# LMF2 (Lipase maturation factor 2), Bos taurus [A1L504]

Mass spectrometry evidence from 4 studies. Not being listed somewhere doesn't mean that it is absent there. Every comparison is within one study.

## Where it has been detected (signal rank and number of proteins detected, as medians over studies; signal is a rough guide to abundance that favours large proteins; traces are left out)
* cumulus cells	rank 1000 of 2100 (1 study)
* anterior pituitary	rank 1800 of 3800 (1 study)
* kidney	rank 2500 of 5200 (1 study)

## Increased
* primary bovine myoblast lines derived from skeletal muscle and expanded in culture; conventional differentiation medium vs undifferentiated myoblasts in myoblast medium: 1.5× (n=2)